Title: NACHT, LRR and PYD domains-containing protein 3 (si:ch211-201o1.1), Danio rerio

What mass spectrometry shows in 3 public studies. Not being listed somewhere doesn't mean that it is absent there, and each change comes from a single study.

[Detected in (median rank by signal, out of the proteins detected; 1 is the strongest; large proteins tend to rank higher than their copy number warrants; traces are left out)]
liver | no. 3600 of 5200 (1 study)
atrium | no. 3700 of 5300 (1 study)
PAC2 cells | no. 4100 of 6400 (1 study)

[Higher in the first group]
day 28 (late stationary phase) vs day 4 (early exponential phase) [zebrafish PAC2 embryonic cell line cultured cells]: 1.6× (n=3)
day 18 (early stationary phase) vs day 7 (mid-exponential phase) [zebrafish PAC2 embryonic cell line cultured cells]: 1.6× (n=3)